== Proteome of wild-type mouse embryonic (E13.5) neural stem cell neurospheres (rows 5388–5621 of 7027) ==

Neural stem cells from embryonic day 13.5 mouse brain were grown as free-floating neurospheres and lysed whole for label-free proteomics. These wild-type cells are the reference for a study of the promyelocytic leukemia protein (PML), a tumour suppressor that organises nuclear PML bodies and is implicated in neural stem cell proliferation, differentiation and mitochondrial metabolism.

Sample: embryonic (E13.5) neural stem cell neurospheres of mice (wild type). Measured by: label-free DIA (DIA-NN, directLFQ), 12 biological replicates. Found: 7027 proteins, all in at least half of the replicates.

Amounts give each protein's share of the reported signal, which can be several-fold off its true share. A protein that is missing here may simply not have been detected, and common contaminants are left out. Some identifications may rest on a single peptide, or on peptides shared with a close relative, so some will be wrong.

  Zinc finger protein 28 (Zfp28) [P10078]  5.9 ppm, found in 9 of 12
  Mitochondrial import inner membrane translocase subunit Tim9 (Timm9) [Q9WV98]  5.9 ppm, found in 10 of 12
  Nucleoporin p58/p45 (Nup58) [Q8R332]  5.9 ppm
  PAX-interacting protein 1 (Paxip1) [Q6NZQ4]  5.9 ppm
  Tetratricopeptide repeat domain 13 (Ttc13) [A0A1L1SSC7]  5.9 ppm, found in 7 of 12
  Sodium-driven chloride bicarbonate exchanger (Slc4a10/Slc4a7/Slc4a8) [Q5DTL9]  5.9 ppm
  Protein HGH1 homolog (Hgh1) [Q8C3I8]  5.9 ppm, found in 9 of 12
  Cyclin-Y-like protein 1 (Ccnyl1) [D3YUJ3]  5.9 ppm
  Solute carrier family 35 member F6 (Slc35f6) [Q8VE96]  5.9 ppm, found in 7 of 12
  Transmembrane protein 120A (Tmem120a) [Q8C1E7]  5.9 ppm, found in 9 of 12
  tRNA (guanine(10)-N(2))-methyltransferase TRMT11 (Trmt11) [Q9CWH5]  5.9 ppm
  Cytospin-A (Specc1l) [Q2KN98]  5.9 ppm
  E3 ubiquitin-protein ligase makorin-2 (Mkrn2) [Q9ERV1]  5.9 ppm
  Protein FAM193B (Fam193b) [Q3U2K0]  5.9 ppm
  Calcineurin-binding protein cabin-1 (Cabin1) [G3X8Q1]  5.8 ppm, found in 10 of 12
  Phospholipid-transporting ATPase IH (Atp11a) [P98197]  5.8 ppm
  40S small subunit processome assembly factor 1 (Fsaf1) [Q8CIL4]  5.8 ppm
  Glycerol-3-phosphate acyltransferase 1, mitochondrial (Gpam) [Q61586]  5.8 ppm, found in 9 of 12
  Kinesin-like protein KIF3C (Kif3c) [O35066]  5.8 ppm
  Guanine nucleotide-binding protein G(I)/G(S)/G(O) subunit gamma-2 (Gng2) [P63213]  5.8 ppm, found in 10 of 12
  Zinc finger and BTB domain-containing protein 20 (Zbtb20) [Q8K0L9]  5.8 ppm
  Protein ELFN1 (Elfn1) [Q8C8T7]  5.8 ppm
  OCIA domain-containing protein 2 (Ociad2) [Q9D8W7]  5.8 ppm, found in 11 of 12
  Synaptic vesicle 2-related protein (Svop) [Q8BFT9]  5.8 ppm, found in 11 of 12
  NADH-ubiquinone oxidoreductase chain 4 (Mtnd4) [P03911]  5.8 ppm
  Activator of basal transcription 1 (Abt1) [Q9QYL7]  5.8 ppm
  Probable ATP-dependent RNA helicase DDX59 (Ddx59) [Q9DBN9]  5.8 ppm
  Constitutive coactivator of peroxisome proliferator-activated receptor gamma (Fam120b) [Q6RI63]  5.8 ppm
  Rho GTPase-activating protein 26 (Arhgap26) [Q6ZQ82]  5.8 ppm, found in 9 of 12
  Tyrosine-protein kinase ABL1 (Abl1) [P00520]  5.8 ppm
  Actin-related protein 5 (Actr5) [Q80US4]  5.8 ppm
  SUZ RNA-binding domain-containing (Szrd1) [Q6NXN1]  5.8 ppm
  Serine/threonine-protein kinase NIM1 (Nim1k) [Q8BHI9]  5.8 ppm, found in 9 of 12
  Inositol hexakisphosphate kinase 1 (Ip6k1) [Q6PD10]  5.8 ppm
  STING ER exit protein (Steep1) [Q8VDP2]  5.8 ppm
  Vesicle-associated membrane protein 2 (Vamp2) [P63044]  5.7 ppm, found in 8 of 12
  Collagen alpha-1(XI) chain (Col11a1) [Q61245]  5.7 ppm
  DNA topoisomerase 2-binding protein 1 (Topbp1) [Q6ZQF0]  5.7 ppm, found in 10 of 12
  Exostosin-2 (Ext2) [P70428]  5.7 ppm
  Centrosomal protein kizuna (Kiz) [Q3UXL4]  5.7 ppm, found in 11 of 12
  GI:13385330 (1700010I14Rik) [Q7TPG0]  5.7 ppm, found in 9 of 12
  BCL2/adenovirus E1B 19 kDa protein-interacting protein 3-like (Bnip3l) [Q9Z2F7]  5.7 ppm
  Mitogen-activated protein kinase 10 (Mapk10/Mapk8) [Q61831]  5.7 ppm
  Immunoglobulin superfamily member 11 (Igsf11) [P0C673]  5.7 ppm, found in 11 of 12
  Collagen alpha-1(VII) chain (Col7a1) [Q63870]  5.7 ppm
  Non-lysosomal glucosylceramidase (Gba2) [Q69ZF3]  5.7 ppm, found in 7 of 12
  RCC1 and BTB domain-containing protein 1 (Rcbtb1) [Q6NXM2]  5.7 ppm
  Protein DOP1B (Dop1b) [Q3UHQ6]  5.7 ppm
  FSD1-like protein (Fsd1l) [Q8BYN5]  5.7 ppm
  Chromodomain-helicase-DNA-binding protein 1-like (Chd1l) [Q9CXF7]  5.7 ppm, found in 9 of 12
  RING finger protein unkempt homolog (Unk) [Q8BL48]  5.7 ppm, found in 11 of 12
  Protein Wnt-9b (Wnt9b) [O35468]  5.7 ppm, found in 10 of 12
  Aldehyde dehydrogenase X, mitochondrial (Aldh1b1) [Q9CZS1]  5.7 ppm, found in 10 of 12
  Mutated in colorectal cancers (Mcc) [E9PWI3]  5.7 ppm, found in 10 of 12
  Synaptic vesicle glycoprotein 2A (Sv2a) [Q9JIS5]  5.7 ppm
  Secretory carrier-associated membrane protein 2 (Scamp2) [Q9ERN0]  5.7 ppm, found in 9 of 12
  Jouberin (Ahi1) [Q8K3E5]  5.7 ppm
  Cytosolic iron-sulfur assembly component 3 (Ciao3) [Q7TMW6]  5.7 ppm, found in 11 of 12
  Plasma alpha-L-fucosidase (Fuca2) [Q99KR8]  5.7 ppm
  Transcription factor 7-like 2 (Tcf7l2) [Q924A0]  5.7 ppm, found in 9 of 12
  Unconventional myosin-IXa (Myo9a/Myo9b) [Q8C170]  5.7 ppm, found in 11 of 12
  tRNA selenocysteine 1-associated protein 1 (Trnau1ap) [Q80VC6]  5.7 ppm
  Caskin-2 (Caskin2) [Q8VHK1]  5.6 ppm
  Tyrosine-protein kinase transmembrane receptor ROR2 (Ror2) [Q9Z138]  5.6 ppm
  Vacuolar ATPase assembly protein VMA22 (Vma22) [Q8VE99]  5.6 ppm, found in 10 of 12
  E3 SUMO-protein ligase PIAS4 (Pias4) [Q9JM05]  5.6 ppm, found in 7 of 12
  Immunoglobulin superfamily member 3 (Igsf3) [Q6ZQA6]  5.6 ppm, found in 11 of 12
  Heparan N-sulfatase (Sgsh) [Q9EQ08]  5.6 ppm, found in 10 of 12
  Calcitonin gene-related peptide type 1 receptor (Calcrl) [Q9R1W5]  5.6 ppm
  Breast cancer type 2 susceptibility protein homolog (Brca2) [P97929]  5.6 ppm
  RNA helicase (Ddx19b) [Q8BZY3]  5.6 ppm
  Cyclin-L2 (Ccnl2) [Q9JJA7]  5.6 ppm
  Sorting nexin-30 (Snx30) [Q8CE50]  5.6 ppm
  Sodium/calcium exchanger 2 (Slc8a2) [Q8K596]  5.6 ppm
  Forkhead box protein G1 (Foxg1) [Q60987]  5.6 ppm, found in 9 of 12
  Death-associated protein kinase 3 (Dapk3) [O54784]  5.6 ppm, found in 10 of 12
  Testis-expressed protein 30 (Tex30) [Q3TUU5]  5.6 ppm
  Bifunctional apoptosis regulator (Bfar) [Q8R079]  5.6 ppm
  Host cell factor 2 (Hcfc2) [Q9D968]  5.6 ppm, found in 11 of 12
  Uncharacterized protein KIAA0930 homolog (Q3UE31)  5.6 ppm, found in 11 of 12
  Melanoma-associated antigen H1 (Mageh1) [Q9NWG9]  5.6 ppm
  Dystrobrevin beta (Dtnb/Dtna) [O70585]  5.6 ppm, found in 9 of 12
  5'(3')-deoxyribonucleotidase, mitochondrial (Nt5m) [Q8VCE6]  5.6 ppm
  Phosphoprotein associated with glycosphingolipid-enriched microdomains 1 (Pag1) [Q3U1F9]  5.6 ppm
  Protocadherin-16 (Dchs1) [E9PVD3]  5.6 ppm
  Sialin (Slc17a5) [Q8BN82]  5.6 ppm
  Transcription initiation factor TFIID subunit 12 (Taf12) [Q8VE65]  5.6 ppm
  TATA-box-binding protein (Tbp) [P29037]  5.6 ppm
  Ras-related protein R-Ras2 (Rras2) [P62071]  5.6 ppm
  Rho guanine nucleotide exchange factor 4 (Arhgef4) [Q7TNR9]  5.6 ppm
  Survival motor neuron protein (Smn1) [P97801]  5.6 ppm, found in 11 of 12
  Zinc transporter 6 (Slc30a6) [Q8BJM5]  5.6 ppm
  Interferon-related developmental regulator 1 (Ifrd1) [P19182]  5.6 ppm, found in 9 of 12
  Deubiquitinase MYSM1 (Mysm1) [Q69Z66]  5.6 ppm
  Transmembrane protein 19 (Tmem19) [Q91W52]  5.6 ppm, found in 10 of 12
  5'-deoxynucleotidase HDDC2 (Hddc2) [Q3SXD3]  5.6 ppm, found in 9 of 12
  Hamartin (Tsc1) [Q9EP53]  5.5 ppm
  Ena/VASP-like protein (Evl/Enah) [P70429]  5.5 ppm
  DnaJ homolog subfamily C member 16 (Dnajc16) [Q80TN4]  5.5 ppm, found in 11 of 12
  Retinoblastoma-like protein 2 (Rbl2) [Q64700]  5.5 ppm
  Autotaxin (Enpp2) [Q9R1E6]  5.5 ppm
  ATP-dependent DNA helicase Q5 (Recql5) [Q8VID5]  5.5 ppm
  Beta-1-syntrophin (Sntb1) [Q99L88]  5.5 ppm, found in 10 of 12
  Glutathione S-transferase 3, mitochondrial (Mgst3) [Q9CPU4]  5.5 ppm, found in 7 of 12
  Chromodomain-helicase-DNA-binding protein 6 (Chd6) [A3KFM7]  5.5 ppm
  ATP-binding cassette sub-family B member 10, mitochondrial (Abcb10) [Q9JI39]  5.5 ppm, found in 11 of 12
  Sorting nexin-19 (Snx19) [Q6P4T1]  5.5 ppm
  Transmembrane and coiled-coil domain-containing protein 3 (Tmco3) [Q8BH01]  5.5 ppm
  Zinc finger protein 318 (Znf318) [Q99PP2]  5.5 ppm, found in 11 of 12
  Aurora kinase B (Aurkb) [O70126]  5.5 ppm, found in 10 of 12
  E3 SUMO-protein ligase PIAS2 (Pias2) [Q8C5D8]  5.5 ppm, found in 11 of 12
  Ankyrin repeat and sterile alpha motif domain-containing protein 1B (Anks1b) [Q8BIZ1]  5.5 ppm
  GDP-Man:Man(3)GlcNAc(2)-PP-Dol alpha-1,2-mannosyltransferase (Alg11) [Q3TZM9]  5.5 ppm
  L-seryl-tRNA(Sec) kinase (Pstk) [Q8BP74]  5.5 ppm, found in 8 of 12
  LIM and cysteine-rich domains protein 1 (Lmcd1) [Q8VEE1]  5.5 ppm
  Synaptojanin-2-binding protein (Synj2bp) [Q9D6K5]  5.4 ppm
  Phosphatidylinositol 3-kinase regulatory subunit beta (Pik3r2/Pik3r1) [O08908]  5.4 ppm
  ATP-dependent DNA helicase DDX31 (Ddx31) [Q6NZQ2]  5.4 ppm
  Unconventional prefoldin RPB5 interactor (Uri1) [Q3TLD5]  5.4 ppm
  DNA polymerase zeta catalytic subunit (Rev3l) [Q61493]  5.4 ppm
  AP-1 complex subunit sigma-3 (Ap1s3) [Q7TN05]  5.4 ppm, found in 11 of 12
  Probable carboxypeptidase X1 (Cpxm1) [Q9Z100]  5.4 ppm, found in 9 of 12
  DNA helicase B (Helb) [Q6NVF4]  5.4 ppm, found in 10 of 12
  Protein PET100 homolog, mitochondrial (Pet100) [P0DJE0]  5.4 ppm
  Ncbp2 antisense 2 (head to head) (Ncbp2as2) [A0A0J9YTR2]  5.4 ppm, found in 11 of 12
  Cxx1c protein (Rtl8c) [Q9D6I0]  5.4 ppm
  DNA replication complex GINS protein PSF1 (Gins1) [Q9CZ15]  5.4 ppm
  E3 ubiquitin-protein ligase Hakai (Cbll1) [Q9JIY2]  5.4 ppm, found in 11 of 12
  STARD3 N-terminal-like protein (Stard3nl) [Q9DCI3]  5.4 ppm, found in 8 of 12
  Sorting nexin-13 (Snx13) [Q6PHS6]  5.4 ppm, found in 11 of 12
  Neutral amino acid transporter 9 (Slc38a9) [Q8BGD6]  5.4 ppm, found in 11 of 12
  Rho-related GTP-binding protein RhoU (Rhou) [Q9EQT3]  5.4 ppm
  Meiosis regulator and mRNA stability factor 1 (Marf1) [Q8BJ34]  5.4 ppm
  Gamma-aminobutyric acid receptor subunit pi (Gabrp) [Q8QZW7]  5.4 ppm, found in 7 of 12
  tRNA-dihydrouridine(20) synthase [NAD(P)+]-like (Dus2) [Q9D7B1]  5.4 ppm
  Golgi phosphoprotein 3-like (Golph3l) [Q8R088]  5.4 ppm, found in 10 of 12
  E3 ubiquitin-protein ligase Praja-2 (Pja2) [Q80U04]  5.3 ppm
  Sterol regulatory element-binding protein cleavage-activating protein (Scap) [Q6GQT6]  5.3 ppm
  Liprin-beta-1 (Ppfibp1) [Q8C8U0]  5.3 ppm, found in 9 of 12
  Fibroblast growth factor receptor-like 1 (Fgfrl1) [Q91V87]  5.3 ppm
  Proline-rich AKT1 substrate 1 (Akt1s1) [Q9D1F4]  5.3 ppm
  Transcobalamin-2 (Tcn2) [O88968]  5.3 ppm, found in 11 of 12
  Equilibrative nucleoside transporter 2 (Slc29a2) [Q61672]  5.3 ppm
  Cytoplasmic polyadenylation element-binding protein 4 (Cpeb4) [Q7TN98]  5.3 ppm, found in 11 of 12
  Adrenodoxin, mitochondrial (Fdx1) [P46656]  5.3 ppm
  Vesicle transport protein SFT2C (Sft2d3) [Q9CSV6]  5.3 ppm
  Multiple myeloma tumor-associated protein 2 homolog (Mmtag2) [Q99LX5]  5.3 ppm, found in 9 of 12
  Tetraspanin-31 (Tspan31) [Q9CQ88]  5.3 ppm, found in 6 of 12
  NF-kappa-B essential modulator (Ikbkg) [O88522]  5.3 ppm, found in 11 of 12
  Uracil phosphoribosyltransferase homolog (Uprt) [B1AVZ0]  5.3 ppm, found in 11 of 12
  Enoyl-CoA hydratase domain-containing protein 2, mitochondrial (Echdc2) [Q3TLP5]  5.3 ppm, found in 11 of 12
  Nibrin (Nbn) [Q9R207]  5.3 ppm, found in 11 of 12
  Histone-lysine N-methyltransferase EZH2 (Ezh2) [Q61188]  5.3 ppm
  Chromosome transmission fidelity protein 18 homolog (Chtf18) [Q8BIW9]  5.3 ppm
  Solute carrier family 35 member E1 (Slc35e1) [Q8CD26]  5.3 ppm
  Conserved oligomeric Golgi complex subunit 8 (Cog8) [Q9JJA2]  5.3 ppm
  Nidogen-1 (Nid1) [P10493]  5.3 ppm, found in 9 of 12
  Intraflagellar transport protein 22 homolog (Ift22) [Q9DAI2]  5.3 ppm, found in 10 of 12
  Serine/threonine-protein kinase MARK1 (Mark1) [Q8VHJ5]  5.3 ppm
  C-Maf-inducing protein (Cmip) [Q9D486]  5.3 ppm
  Cell death regulator Aven (Aven) [Q9D9K3]  5.3 ppm, found in 11 of 12
  Ubiquitin-conjugating enzyme E2 C (Ube2c) [Q9D1C1]  5.3 ppm, found in 9 of 12
  Peptide deformylase, mitochondrial (Pdf) [S4R2K0]  5.3 ppm, found in 11 of 12
  Small ribosomal subunit protein mS40 (Mrps18b) [Q99N84]  5.3 ppm, found in 10 of 12
  Zinc finger protein 871 (Zfp871) [G5E905]  5.3 ppm, found in 7 of 12
  Plexin-A2 (Plxna2) [P70207]  5.3 ppm, found in 10 of 12
  Polypeptide N-acetylgalactosaminyltransferase 10 (Galnt10) [Q6P9S7]  5.2 ppm
  Receptor-interacting serine/threonine-protein kinase 1 (Ripk1) [Q60855]  5.2 ppm
  High mobility group protein 2-like 1 (Hmgxb4) [Q80Y32]  5.2 ppm, found in 11 of 12
  Formin-2 (Fmn2) [Q9JL04]  5.2 ppm, found in 10 of 12
  Tumor suppressor candidate 2 (Tusc2) [Q9WVF8]  5.2 ppm
  Nav2 [E9Q842]  5.2 ppm, found in 11 of 12
  Calcium/calmodulin-dependent protein kinase kinase 2 (Camkk2) [Q8C078]  5.2 ppm
  Origin recognition complex subunit 4 (Orc4) [O88708]  5.2 ppm, found in 11 of 12
  BCL2/adenovirus E1B 19 kDa protein-interacting protein 2 (Bnip2) [O54940]  5.2 ppm
  Syntaxin-17 (Stx17) [Q9D0I4]  5.2 ppm, found in 9 of 12
  Dynein axonemal heavy chain 3 (Dnah3) [Q8BW94]  5.2 ppm, found in 9 of 12
  EF-hand domain-containing protein D2 (Efhd2) [Q9D8Y0]  5.2 ppm, found in 9 of 12
  DNA-directed RNA polymerase I subunit RPA34 (Polr1g) [Q76KJ5]  5.2 ppm
  Tumor protein D52 (Tpd52) [Q62393]  5.2 ppm
  FAS-associated death domain protein (Fadd) [Q61160]  5.2 ppm, found in 11 of 12
  Homer protein homolog 2 (Homer2) [Q9QWW1]  5.2 ppm, found in 11 of 12
  Distal membrane-arm assembly complex protein 1 (Dmac1) [Q9CQ00]  5.2 ppm
  Protein zwilch homolog (Zwilch) [Q8R060]  5.2 ppm, found in 10 of 12
  tRNA endonuclease ANKZF1 (Ankzf1) [Q80UU1]  5.2 ppm, found in 11 of 12
  Condensin-2 complex subunit G2 (Ncapg2) [Q6DFV1]  5.2 ppm
  DnaJ homolog subfamily B member 6 (Dnajb6) [O54946]  5.1 ppm
  PH and SEC7 domain-containing protein 2 (Psd2) [Q6P1I6]  5.1 ppm, found in 9 of 12
  Zinc finger protein 516 (Znf516) [Q7TSH3]  5.1 ppm, found in 11 of 12
  PNMA family member 8B (Pnma8b) [G3X9N3]  5.1 ppm
  GTP-binding protein Di-Ras2 (Diras2) [Q5PR73]  5.1 ppm, found in 6 of 12
  Ankyrin repeat and LEM domain-containing protein 1 (Ankle1) [A8VU90]  5.1 ppm, found in 11 of 12
  Probable ATP-dependent RNA helicase DDX10 (Ddx10) [Q80Y44]  5.1 ppm, found in 10 of 12
  Cellular tumor antigen p53 (Tp53) [P02340]  5.1 ppm
  Kinesin heavy chain isoform 5A (Kif5a/Kif5b) [P33175]  5.1 ppm
  Zinc finger C2HC domain-containing protein 1A (Zc2hc1a) [Q8BJH1]  5.1 ppm
  2-oxoglutarate and iron-dependent oxygenase domain-containing protein 3 (Ogfod3) [Q9D136]  5.1 ppm, found in 8 of 12
  Mitotic checkpoint serine/threonine-protein kinase BUB1 beta (Bub1b) [Q9Z1S0]  5.1 ppm, found in 10 of 12
  Monocarboxylate transporter 4 (Slc16a3) [P57787]  5.1 ppm, found in 8 of 12
  Histone acetyltransferase KAT6A (Kat6a) [Q8BZ21]  5.1 ppm, found in 9 of 12
  Ubiquitin carboxyl-terminal hydrolase CYLD (Cyld) [Q80TQ2]  5.1 ppm, found in 11 of 12
  Intraflagellar transport protein 81 homolog (Ift81) [O35594]  5.1 ppm
  NTF2-related export protein 2 (Nxt2/Nxt1) [Q3UNA4]  5.1 ppm
  Putative helicase MOV-10 (Mov10) [P23249]  5.1 ppm
  Insulin receptor (Insr/Igf1r) [P15208]  5.1 ppm
  N-acetyl-D-glucosamine kinase (Nagk) [Q9QZ08]  5.1 ppm, found in 9 of 12
  Peroxisomal membrane protein 11B (Pex11b) [Q9Z210]  5.1 ppm
  Actin-related protein 8 (Actr8) [Q8R2S9]  5 ppm
  G patch domain-containing protein 8 (Gpatch8) [A2A6A1]  5 ppm
  Iron-sulfur cluster transfer protein NUBPL (Nubpl) [Q9CWD8]  5 ppm, found in 11 of 12
  DNA-binding protein Rfx5 (Rfx5) [Q9JL61]  5 ppm
  Zinc finger protein 740 (Znf740) [Q6NZQ6]  5 ppm
  Ribosomal RNA-processing protein 8 (Rrp8) [Q9DB85]  5 ppm
  Myeloid differentiation primary response protein MyD88 (Myd88) [P22366]  5 ppm
  Plexin-A3 (Plxna3) [P70208]  5 ppm
  Steryl-sulfatase (Sts) [P50427]  5 ppm, found in 11 of 12
  Syndecan-4 (Sdc4) [O35988]  5 ppm
  Arginine/serine-rich protein 1 (Rsrp1) [Q3UC65]  5 ppm
  Transcription initiation factor TFIID subunit 5 (Taf5) [Q8C092]  5 ppm, found in 7 of 12
  Ubinuclein-1 (Ubn1) [Q4G0F8]  5 ppm, found in 9 of 12
  Copine-8 (Cpne8) [Q9DC53]  5 ppm, found in 11 of 12
  A-kinase anchor protein 13 (Akap13) [E9Q394]  5 ppm, found in 10 of 12
  Induced myeloid leukemia cell differentiation protein Mcl-1 homolog (Mcl1) [P97287]  5 ppm
  Succinate dehydrogenase [ubiquinone] cytochrome b small subunit, mitochondrial (Sdhd) [Q9CXV1]  5 ppm, found in 8 of 12
  Peptidyl-glycine alpha-amidating monooxygenase (Pam) [P97467]  5 ppm
  Ribonuclease 3 (Drosha) [Q5HZJ0]  5 ppm
  DnaJ homolog subfamily B member 2 (Dnajb2) [Q9QYI5]  5 ppm, found in 9 of 12
  mRNA decay activator protein ZFP36L1 (Zfp36l1) [P23950]  5 ppm, found in 11 of 12
  Serine/threonine-protein kinase Chk1 (Chek1) [O35280]  5 ppm, found in 10 of 12
  Syntaxin-binding protein 4 (Stxbp4) [Q9WV89]  4.9 ppm
  All trans-polyprenyl-diphosphate synthase PDSS1 (Pdss1) [Q33DR2]  4.9 ppm, found in 10 of 12
  Calcineurin B homologous protein 1 (Chp1) [P61022]  4.9 ppm
  Syntabulin (Sybu) [Q8BHS8]  4.9 ppm, found in 10 of 12
  Pre-rRNA-processing protein TSR2 homolog (Tsr2) [Q8C8T8]  4.9 ppm